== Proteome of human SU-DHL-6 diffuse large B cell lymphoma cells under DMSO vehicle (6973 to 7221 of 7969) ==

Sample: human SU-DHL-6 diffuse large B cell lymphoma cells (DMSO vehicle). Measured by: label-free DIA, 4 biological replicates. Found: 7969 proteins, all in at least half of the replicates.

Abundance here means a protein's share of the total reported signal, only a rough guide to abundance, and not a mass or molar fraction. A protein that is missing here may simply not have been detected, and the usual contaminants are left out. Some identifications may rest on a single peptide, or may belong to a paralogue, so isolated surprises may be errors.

Interferon-stimulated gene 20 kDa protein (ISG20) [Q96AZ6]: 1.5 ppm; Rho-related BTB domain-containing protein 1 (RHOBTB1) [O94844]: 1.5 ppm; Peptide chain release factor 1-like, mitochondrial (MTRF1L) [Q9UGC7]: 1.5 ppm; SID1 transmembrane family member 1 (SIDT1) [Q9NXL6]: 1.5 ppm; TBC1 domain family member 8 (TBC1D8) [O95759]: 1.5 ppm; F-box/WD repeat-containing protein 8 (FBXW8) [Q8N3Y1]: 1.5 ppm; Nuclear factor 1 C-type (NFIC) [P08651]: 1.5 ppm; Pancreatic progenitor cell differentiation and proliferation factor (PPDPF) [Q9H3Y8]: 1.5 ppm; Epididymis-specific alpha-mannosidase (MAN2B2) [Q9Y2E5]: 1.5 ppm; (Lyso)-N-acylphosphatidylethanolamine lipase (ABHD4) [Q8TB40]: 1.5 ppm; Protein DOP1A (DOP1A) [Q5JWR5]: 1.5 ppm; Arginine/serine-rich protein PNISR (PNISR) [Q8TF01]: 1.5 ppm; Arf-GAP domain and FG repeat-containing protein 2 (AGFG2) [O95081]: 1.5 ppm; Cyclin-Y-like protein 1 (CCNYL1) [Q8N7R7]: 1.5 ppm; LIM domain transcription factor LMO4 (LMO4) [P61968]: 1.5 ppm; Inositol 1,4,5-trisphosphate-gated calcium channel ITPR2 (ITPR2) [Q14571]: 1.5 ppm; NEDD4-binding protein 2 (N4BP2) [Q86UW6]: 1.5 ppm; Transcriptional activator GLI3 (GLI3) [P10071]: 1.5 ppm; Zinc finger MYM-type protein 4 (ZMYM4) [Q5VZL5]: 1.5 ppm; Mitochondrial intermembrane space import and assembly protein 40 (CHCHD4) [Q8N4Q1]: 1.5 ppm.
Serine/threonine-protein kinase 17A (STK17A) [Q9UEE5]: 1.4 ppm; G patch domain-containing protein 3 (GPATCH3) [Q96I76]: 1.4 ppm, found in 3 of 4; Glycerol kinase 5 (GK5) [Q6ZS86]: 1.4 ppm; Spindlin-4 (SPIN4) [Q56A73]: 1.4 ppm; DNA (cytosine-5)-methyltransferase 3B (DNMT3B) [Q9UBC3]: 1.4 ppm; AN1-type zinc finger protein 5 (ZFAND5) [O76080]: 1.4 ppm; Golgin subfamily A member 4 (GOLGA4) [Q13439]: 1.4 ppm; Polyubiquitin-B (UBB/UBC) [P0CG47]: 1.4 ppm, found in 3 of 4; FGGY carbohydrate kinase domain-containing protein (FGGY) [Q96C11]: 1.4 ppm; Zinc finger protein 414 (ZNF414) [Q96IQ9]: 1.4 ppm; Dimethylaniline monooxygenase [N-oxide-forming] 4 (FMO4) [P31512]: 1.4 ppm, found in 3 of 4; Cytochrome c oxidase assembly protein COX11, mitochondrial (COX11) [Q9Y6N1]: 1.4 ppm; Butyrophilin subfamily 2 member A1 (BTN2A1) [Q7KYR7]: 1.4 ppm; Nuclear protein MDM1 (MDM1) [Q8TC05]: 1.4 ppm; BTB/POZ domain-containing protein KCTD18 (KCTD18) [Q6PI47]: 1.4 ppm; Melanoregulin (MREG) [Q8N565]: 1.4 ppm; NEDD8-conjugating enzyme UBE2F (UBE2F) [Q969M7]: 1.4 ppm; Bcl-2-like protein 2 (BCL2L2) [Q92843]: 1.4 ppm, found in 3 of 4; Insulin receptor substrate 1 (IRS1) [P35568]: 1.4 ppm; Disintegrin and metalloproteinase domain-containing protein 9 (ADAM9) [Q13443]: 1.4 ppm.
Probable methyltransferase-like protein 25 (METTL25) [Q8N6Q8]: 1.4 ppm; Polyisoprenoid diphosphate/phosphate phosphohydrolase PLPP6 (PLPP6) [Q8IY26]: 1.4 ppm; Pre-B-cell leukemia transcription factor 2 (PBX2) [P40425]: 1.4 ppm; Calcipressin-1 (RCAN1) [P53805]: 1.4 ppm; Major facilitator superfamily domain-containing protein 10 (MFSD10) [Q14728]: 1.4 ppm; Major intrinsically disordered NOTCH2-binding receptor 1-like (MINAR2) [P59773]: 1.4 ppm; Amyloid beta precursor protein binding family B member 2 (APBB2) [Q92870]: 1.4 ppm; Zinc finger protein 276 (ZNF276) [Q8N554]: 1.4 ppm; snRNA-activating protein complex subunit 4 (SNAPC4) [Q5SXM2]: 1.4 ppm; WD repeat domain phosphoinositide-interacting protein 4 (WDR45) [Q9Y484]: 1.4 ppm; Integrator complex subunit 6-like (INTS6L) [Q5JSJ4]: 1.4 ppm; Guanine nucleotide exchange factor VAV3 (VAV3) [Q9UKW4]: 1.4 ppm; Equilibrative nucleoside transporter 3 (SLC29A3) [Q9BZD2]: 1.4 ppm; Transmembrane protein 243 (TMEM243) [Q9BU79]: 1.4 ppm, found in 2 of 4; Protein SLX4IP (SLX4IP) [Q5VYV7]: 1.4 ppm; Mitochondrial S-adenosylmethionine carrier protein (SLC25A26) [Q70HW3]: 1.4 ppm, found in 3 of 4; RING finger protein 37 (UBOX5) [O94941]: 1.4 ppm, found in 2 of 4; Uridine diphosphate glucose pyrophosphatase NUDT14 (NUDT14) [O95848]: 1.4 ppm; Autism susceptibility gene 2 protein (AUTS2) [Q8WXX7]: 1.4 ppm; SH2 domain-containing protein 3C (SH2D3C) [Q8N5H7]: 1.4 ppm.
Mdm2-binding protein (MTBP) [Q96DY7]: 1.4 ppm, found in 3 of 4; Mitochondrial nicotinamide adenine dinucleotide transporter SLC25A52 (SLC25A52/SLC25A51) [Q3SY17]: 1.4 ppm; Krueppel-like factor 12 (KLF12) [Q9Y4X4]: 1.4 ppm, found in 3 of 4; Zinc finger protein 410 (ZNF410) [Q86VK4]: 1.4 ppm; UPF0462 protein C4orf33 (C4orf33) [Q8N1A6]: 1.4 ppm; WD repeat-containing protein 54 (WDR54) [Q9H977]: 1.4 ppm; Homeobox protein PKNOX1 (PKNOX1) [P55347]: 1.4 ppm; Fucose mutarotase (FUOM) [A2VDF0]: 1.4 ppm; cAMP-dependent protein kinase catalytic subunit PRKX (PRKX/PRKY) [P51817]: 1.4 ppm; TRAF3-interacting JNK-activating modulator (TRAF3IP3) [Q9Y228]: 1.4 ppm; Disks large-associated protein 4 (DLGAP4) [Q9Y2H0]: 1.3 ppm; Sialin (SLC17A5) [Q9NRA2]: 1.3 ppm; Transmembrane protein 138 (TMEM138) [Q9NPI0]: 1.3 ppm; Inositol monophosphatase 2 (IMPA2) [O14732]: 1.3 ppm; HEAT repeat-containing protein 5A (HEATR5A) [Q86XA9]: 1.3 ppm; ATP-dependent RNA helicase DDX19B (DDX19B) [Q9UMR2]: 1.3 ppm; Transcription factor COE2 (EBF2) [Q9HAK2]: 1.3 ppm, found in 3 of 4; Zinc finger and BTB domain-containing protein 9 (ZBTB9) [Q96C00]: 1.3 ppm; Arylsulfatase K (ARSK) [Q6UWY0]: 1.3 ppm, found in 3 of 4; F-box/LRR-repeat protein 6 (FBXL6) [Q8N531]: 1.3 ppm.
Type 2 phosphatidylinositol 4,5-bisphosphate 4-phosphatase (PIP4P2) [Q8N4L2]: 1.3 ppm; Deubiquitinase MYSM1 (MYSM1) [Q5VVJ2]: 1.3 ppm; Heparan sulfate glucosamine 3-O-sulfotransferase 3A1 (HS3ST3A1/HS3ST3B1) [Q9Y663]: 1.3 ppm; IgG receptor FcRn large subunit p51 (FCGRT) [P55899]: 1.3 ppm; Uncharacterized protein KIAA0930 (KIAA0930) [Q6ICG6]: 1.3 ppm; Protein Smaug homolog 2 (SAMD4B) [Q5PRF9]: 1.3 ppm; Probable splicing factor YJU2B (YJU2B) [P13994]: 1.3 ppm; OTU domain-containing protein 3 (OTUD3) [Q5T2D3]: 1.3 ppm; Chromatin remodeling regulator CECR2 (CECR2) [Q9BXF3]: 1.3 ppm, found in 3 of 4; Zinc finger and BTB domain-containing protein 48 (ZBTB48) [P10074]: 1.3 ppm; Zinc finger protein 566 (ZNF566) [Q969W8]: 1.3 ppm; Dual specificity protein phosphatase 1 (DUSP1) [P28562]: 1.3 ppm; Mediator of RNA polymerase II transcription subunit 13-like (MED13L) [Q71F56]: 1.3 ppm; SOSS complex subunit B2 (NABP1) [Q96AH0]: 1.3 ppm; PHD finger protein 1 (PHF1) [O43189]: 1.3 ppm; Polyamine-transporting ATPase 13A2 (ATP13A2) [Q9NQ11]: 1.3 ppm; PHD finger protein 20-like protein 1 (PHF20L1) [A8MW92]: 1.3 ppm; Ubiquitin carboxyl-terminal hydrolase 40 (USP40) [Q9NVE5]: 1.3 ppm; Membrane-associated phosphatidylinositol transfer protein 1 (PITPNM1) [O00562]: 1.3 ppm; Glucose-6-phosphatase 3 (G6PC3) [Q9BUM1]: 1.3 ppm.
Activated CDC42 kinase 1 (TNK2) [Q07912]: 1.3 ppm; Thyrotroph embryonic factor (TEF) [Q10587]: 1.3 ppm, found in 3 of 4; SAYSvFN domain-containing protein 1 (SAYSD1) [Q9NPB0]: 1.3 ppm, found in 2 of 4; GPN-loop GTPase 3 (GPN3) [Q9UHW5]: 1.3 ppm; Ketohexokinase (KHK) [P50053]: 1.3 ppm; Protein FAM8A1 (FAM8A1) [Q9UBU6]: 1.3 ppm; RNA polymerase II elongation factor ELL3 (ELL3) [Q9HB65]: 1.3 ppm; Zinc finger protein 407 (ZNF407) [Q9C0G0]: 1.3 ppm; Inositol polyphosphate multikinase (IPMK) [Q8NFU5]: 1.3 ppm; Intraflagellar transport protein 52 homolog (IFT52) [Q9Y366]: 1.3 ppm; NADH dehydrogenase (ubiquinone) complex I, assembly factor 6 (NDUFAF6) [Q330K2]: 1.3 ppm; Tubulin beta-1 chain (TUBB1) [Q9H4B7]: 1.3 ppm; Inhibitor of nuclear factor kappa-B kinase subunit epsilon (IKBKE) [Q14164]: 1.3 ppm; E3 ubiquitin-protein ligase RNF6 (RNF6) [Q9Y252]: 1.3 ppm, found in 3 of 4; Coatomer subunit zeta-2 (COPZ2) [Q9P299]: 1.3 ppm, found in 3 of 4; GRB2-associated-binding protein 3 (GAB3) [Q8WWW8]: 1.3 ppm; Rho GTPase-activating protein 11A (ARHGAP11A) [Q6P4F7]: 1.3 ppm; TBC1 domain family member 2A (TBC1D2) [Q9BYX2]: 1.3 ppm; D-aminoacyl-tRNA deacylase 2 (DTD2) [Q96FN9]: 1.2 ppm, found in 3 of 4; 3',5'-cyclic-AMP phosphodiesterase 4A (PDE4A) [P27815]: 1.2 ppm.
Uncharacterized protein KIAA0040 (KIAA0040) [Q15053]: 1.2 ppm; Protein NYNRIN (NYNRIN) [Q9P2P1]: 1.2 ppm; V(D)J recombination-activating protein 1 (RAG1) [P15918]: 1.2 ppm; DNA mismatch repair protein Msh6 (MSH6) [P52701]: 1.2 ppm; Tumor necrosis factor receptor superfamily member 10D (TNFRSF10D) [Q9UBN6]: 1.2 ppm; SH2B adapter protein 2 (SH2B2) [O14492]: 1.2 ppm; Prelamin-A/C (LMNA) [P02545]: 1.2 ppm, found in 3 of 4; U7 snRNA-associated Sm-like protein LSm10 (LSM10) [Q969L4]: 1.2 ppm; E3 ubiquitin-protein ligase RNF187 (RNF187) [Q5TA31]: 1.2 ppm; Arrestin domain-containing protein 3 (ARRDC3) [Q96B67]: 1.2 ppm; UDP-GalNAc:beta-1,3-N-acetylgalactosaminyltransferase 2 (B3GALNT2) [Q8NCR0]: 1.2 ppm; Ataxin-7 (ATXN7) [O15265]: 1.2 ppm; Solute carrier family 41 member 3 (SLC41A3/SLC41A1/SLC41A2) [Q96GZ6]: 1.2 ppm; Protein ILRUN (ILRUN) [Q9H6K1]: 1.2 ppm; GRB10-interacting GYF protein 1 (GIGYF1) [O75420]: 1.2 ppm; Cathepsin L2 (CTSV) [O60911]: 1.2 ppm; BTB/POZ domain-containing protein KCTD2 (KCTD2) [Q14681]: 1.2 ppm; Phospholipase D2 (PLD2) [O14939]: 1.2 ppm; Adhesion G protein-coupled receptor A3 (ADGRA3) [Q8IWK6]: 1.2 ppm; Non-lysosomal glucosylceramidase (GBA2) [Q9HCG7]: 1.2 ppm.
KICSTOR complex protein SZT2 (SZT2) [Q5T011]: 1.2 ppm; Ankyrin repeat and IBR domain-containing protein 1 (ANKIB1) [Q9P2G1]: 1.2 ppm; Transmembrane protein 208 (TMEM208) [Q9BTX3]: 1.2 ppm, found in 2 of 4; Platelet-activating factor acetylhydrolase 2, cytoplasmic (PAFAH2) [Q99487]: 1.2 ppm; Inactive tyrosine-protein kinase PEAK1 (PEAK1) [Q9H792]: 1.2 ppm; Transmembrane protein 62 (TMEM62) [Q0P6H9]: 1.2 ppm, found in 3 of 4; E3 ubiquitin-protein ligase UBR3 (UBR3) [Q6ZT12]: 1.2 ppm; F-BAR domain only protein 2 (FCHO2) [Q0JRZ9]: 1.2 ppm, found in 3 of 4; Retinoblastoma-like protein 2 (RBL2) [Q08999]: 1.2 ppm; OTU domain-containing protein 7B (OTUD7B) [Q6GQQ9]: 1.2 ppm; Cryptochrome-2 (CRY2/CRY1) [Q49AN0]: 1.2 ppm, found in 3 of 4; DnaJ homolog subfamily C member 14 (DNAJC14) [Q6Y2X3]: 1.2 ppm, found in 2 of 4; Zinc finger protein 776 (ZNF776) [Q68DI1]: 1.2 ppm; CXXC-type zinc finger protein 5 (CXXC5) [Q7LFL8]: 1.2 ppm; F-box only protein 11 (FBXO11) [Q86XK2]: 1.2 ppm; Suppressor of IKBKE 1 (SIKE1) [Q9BRV8]: 1.2 ppm; BRD4-interacting chromatin-remodeling complex-associated protein (BICRA) [Q9NZM4]: 1.2 ppm; Tudor domain-containing protein 7 (TDRD7) [Q8NHU6]: 1.2 ppm; Leukocyte antigen CD37 (CD37) [P11049]: 1.2 ppm; Transmembrane protein 128 (TMEM128) [Q5BJH2]: 1.2 ppm.
Protein FAM219B (FAM219B) [Q5XKK7]: 1.2 ppm; tRNA wybutosine-synthesizing protein 5 (TYW5) [A2RUC4]: 1.1 ppm; Probable phospholipid-transporting ATPase IIB (ATP9B) [O43861]: 1.1 ppm, found in 3 of 4; LisH domain-containing protein ARMC9 (ARMC9) [Q7Z3E5]: 1.1 ppm; Serine/threonine-protein kinase D3 (PRKD3) [O94806]: 1.1 ppm; Pleckstrin homology-like domain family B member 3 (PHLDB3) [Q6NSJ2]: 1.1 ppm; F-box/LRR-repeat protein 15 (FBXL15) [Q9H469]: 1.1 ppm; Sprouty-related, EVH1 domain-containing protein 2 (SPRED2/SPRED1) [Q7Z698]: 1.1 ppm, found in 3 of 4; Transcription factor 19 (TCF19) [Q9Y242]: 1.1 ppm; Enhancer of filamentation 1 (NEDD9) [Q14511]: 1.1 ppm; Xylosyltransferase 1 (XYLT1) [Q86Y38]: 1.1 ppm; UBX domain-containing protein 8 (UBXN8) [O00124]: 1.1 ppm; MFS-type transporter SLC18B1 (SLC18B1) [Q6NT16]: 1.1 ppm; Katanin p60 ATPase-containing subunit A-like 1 (KATNAL1) [Q9BW62]: 1.1 ppm; Dehydrodolichyl diphosphate synthase complex subunit NUS1 (NUS1) [Q96E22]: 1.1 ppm, found in 3 of 4; Fanconi anemia group F protein (FANCF) [Q9NPI8]: 1.1 ppm, found in 3 of 4; Receptor-transporting protein 4 (RTP4) [Q96DX8]: 1.1 ppm; TRAF family member-associated NF-kappa-B activator (TANK) [Q92844]: 1.1 ppm; 5-azacytidine-induced protein 2 (AZI2) [Q9H6S1]: 1.1 ppm; Plexin-C1 (PLXNC1) [O60486]: 1.1 ppm.
OCIA domain-containing protein 2 (OCIAD2) [Q56VL3]: 1.1 ppm; Palmitoyltransferase ZDHHC6 (ZDHHC6) [Q9H6R6]: 1.1 ppm; Protein zer-1 homolog (ZER1) [Q7Z7L7]: 1.1 ppm; Afadin- and alpha-actinin-binding protein (SSX2IP) [Q9Y2D8]: 1.1 ppm; Solute carrier family 2, facilitated glucose transporter member 4 (SLC2A4) [P14672]: 1.1 ppm; RIMS-binding protein 3A (RIMBP3/RIMBP3C/RIMBP3B) [Q9UFD9]: 1.1 ppm; Solute carrier family 35 member E2B (SLC35E2B/SLC35E2A) [P0CK96]: 1.1 ppm; E3 ubiquitin-protein ligase ZNRF1 (ZNRF1) [Q8ND25]: 1.1 ppm, found in 3 of 4; Platelet-derived growth factor receptor beta (PDGFRB) [P09619]: 1.1 ppm; Phosphopantothenoylcysteine decarboxylase (PPCDC) [Q96CD2]: 1.1 ppm; Carboxypeptidase N catalytic chain (CPN1) [P15169]: 1.1 ppm; Zinc phosphodiesterase ELAC protein 1 (ELAC1) [Q9H777]: 1.1 ppm; Decapping and exoribonuclease protein (DXO) [O77932]: 1.1 ppm; Sialidase-3 (NEU3) [Q9UQ49]: 1.1 ppm; MORF4 family associated protein 1 like 2 (MRFAP1L2) [B2RBV5]: 1.1 ppm, found in 3 of 4; Rho GTPase-activating protein 9 (ARHGAP9) [Q9BRR9]: 1.1 ppm; 2'-5'-oligoadenylate synthase 1 (OAS1) [P00973]: 1.1 ppm; T-complex protein 11-like protein 1 (TCP11L1) [Q9NUJ3]: 1.1 ppm; Small VCP/p97-interacting protein (SVIP) [Q8NHG7]: 1.1 ppm; Uncharacterized protein C6orf136 (C6orf136) [Q5SQH8]: 1.1 ppm.
Ubiquitin-conjugating enzyme E2 E1 (UBE2E1) [P51965]: 1.1 ppm; Membrane-bound transcription factor site-1 protease (MBTPS1) [Q14703]: 1.1 ppm; Cysteine protease ATG4A (ATG4A) [Q8WYN0]: 1.1 ppm; Protein kinase C zeta type (PRKCZ) [Q05513]: 1.1 ppm; Signal-induced proliferation-associated 1-like protein 3 (SIPA1L3) [O60292]: 1.1 ppm; Ataxin-7-like protein 3B (ATXN7L3B) [Q96GX2]: 1.1 ppm; Rho guanine nucleotide exchange factor 40 (ARHGEF40) [Q8TER5]: 1.1 ppm; Scm-like with four MBT domains protein 1 (SFMBT1) [Q9UHJ3]: 1.1 ppm; E3 ubiquitin-protein ligase RNF34 (RNF34) [Q969K3]: 1.1 ppm; Histone acetyltransferase KAT6B (KAT6B) [Q8WYB5]: 1.1 ppm; Myoneurin (MYNN) [Q9NPC7]: 1 ppm; Zinc finger protein 670 (ZNF670) [Q9BS34]: 1 ppm; RNA-binding protein MEX3A (MEX3A) [A1L020]: 1 ppm; Protocadherin-9 (PCDH9) [Q9HC56]: 1 ppm; Zinc finger BED domain-containing protein 5 (ZBED5) [Q49AG3]: 1 ppm; Signal peptidase complex subunit 1 (SPCS1) [Q9Y6A9]: 1 ppm; Krueppel-like factor 13 (KLF13) [Q9Y2Y9]: 1 ppm; Zinc finger and BTB domain-containing protein 12 (ZBTB12) [Q9Y330]: 1 ppm; WAS/WASL-interacting protein family member 2 (WIPF2) [Q8TF74]: 1 ppm; Lysine-specific demethylase 4B (KDM4B) [O94953]: 1 ppm.
Zinc finger protein 419 (ZNF419) [Q96HQ0]: 1 ppm; Polycomb group RING finger protein 5 (PCGF5) [Q86SE9]: 1 ppm; Mitochondrial coenzyme A diphosphatase NUDT8 (NUDT8) [Q8WV74]: 1 ppm; Myocardin-related transcription factor A (MRTFA) [Q969V6]: 1 ppm; U3 small nucleolar RNA-associated protein 14 homolog C (UTP14C) [Q5TAP6]: 1 ppm, found in 3 of 4; Short transient receptor potential channel 4-associated protein (TRPC4AP) [Q8TEL6]: 1 ppm; TBC1 domain family member 14 (TBC1D14) [Q9P2M4]: 1 ppm; TOM1-like protein 2 (TOM1L2) [Q6ZVM7]: 1 ppm; Protein-L-isoaspartate O-methyltransferase domain-containing protein 2 (PCMTD2) [Q9NV79]: 1 ppm; Protein AF-17 (MLLT6) [P55198]: 1 ppm; Protein phosphatase 1 regulatory subunit 16A (PPP1R16A) [Q96I34]: 1 ppm, found in 3 of 4; tRNA wybutosine-synthesizing protein 4 (LCMT2) [O60294]: 1 ppm; Mitochondrial adenyl nucleotide antiporter SLC25A23 (SLC25A23) [Q9BV35]: 1 ppm; Fas-activated serine/threonine kinase (FASTK) [Q14296]: 1 ppm, found in 3 of 4; RNA-binding motif, single-stranded-interacting protein 2 (RBMS2) [Q15434]: 0.99 ppm; Electron transfer flavoprotein regulatory factor 1 (ETFRF1) [Q6IPR1]: 0.99 ppm, found in 2 of 4; E3 ubiquitin-protein ligase RNF135 (RNF135) [Q8IUD6]: 0.99 ppm; Rho family-interacting cell polarization regulator 2 (RIPOR2) [Q9Y4F9]: 0.99 ppm; Iron-sulfur cluster transfer protein NUBPL (NUBPL) [Q8TB37]: 0.99 ppm; Cocaine esterase (CES2) [O00748]: 0.98 ppm.
Dipeptidyl peptidase 8 (DPP8) [Q6V1X1]: 0.98 ppm; Zinc finger CCCH domain-containing protein 10 (ZC3H10) [Q96K80]: 0.98 ppm, found in 3 of 4; Delphilin (GRID2IP) [A4D2P6]: 0.98 ppm; snRNA-activating protein complex subunit 2 (SNAPC2) [Q13487]: 0.97 ppm; Dol-P-Man:Man(5)GlcNAc(2)-PP-Dol alpha-1,3-mannosyltransferase (ALG3) [Q92685]: 0.97 ppm; 5' exonuclease Apollo (DCLRE1B) [Q9H816]: 0.97 ppm; Anaphase-promoting complex subunit CDC26 (CDC26) [Q8NHZ8]: 0.97 ppm, found in 2 of 4; Zinc finger and BTB domain-containing protein 24 (ZBTB24) [O43167]: 0.97 ppm; Mastermind-like protein 1 (MAML1) [Q92585]: 0.97 ppm.